**Tridecanoic acid**

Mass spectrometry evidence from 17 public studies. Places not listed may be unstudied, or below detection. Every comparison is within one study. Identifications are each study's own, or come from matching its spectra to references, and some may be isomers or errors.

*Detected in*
- blood serum (Homo sapiens)  2 studies
- blood (Homo sapiens)  2 studies
- blood plasma (Homo sapiens)  2 studies
- blood plasma (Mus musculus)  2 studies
- cecal contents (Mus musculus)  2 studies
- pancreas (Homo sapiens)  1 study
- sputum (Homo sapiens)  1 study
- pancreatic cyst fluid (Homo sapiens)  1 study
- feces (Homo sapiens)  1 study
- placenta (Mus musculus)  1 study
- cecal contents (Mus musculus with Tritrichomonas musculis)  1 study
- cecum (Mus musculus)  1 study
- cecum (Mus musculus with Tritrichomonas musculis)  1 study
- amniotic fluid (Rattus norvegicus)  1 study
- cerebral cortex (Rattus norvegicus)  1 study
- blood plasma (Tamiasciurus hudsonicus)  1 study

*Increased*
- brain cortex of rats; post-stroke depression model vs sham operation: 2.7× (n=6)